# mutS2, Endonuclease MutS2 in Helicobacter pylori

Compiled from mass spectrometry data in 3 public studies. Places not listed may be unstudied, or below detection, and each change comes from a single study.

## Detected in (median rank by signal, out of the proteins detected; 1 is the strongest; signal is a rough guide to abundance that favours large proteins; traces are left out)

* cultured cells [no. 1100 of 1900 (2 studies, 660 to 1500)]

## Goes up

* trypsin shaving vs no trypsin, 10 min, unfixed cells [shaving supernatant of live Helicobacter pylori strain J99 cells]: quantified only in trypsin 10 min (n=4)
* trypsin shaving vs no trypsin, 20 min, unfixed cells [shaving supernatant of live Helicobacter pylori strain J99 cells]: quantified only in trypsin 20 min (n=4)
* trypsin shaving vs no trypsin, 30 min, PFA-fixed cells [shaving supernatant of live Helicobacter pylori strain J99 cells]: 5.1-fold (n=4)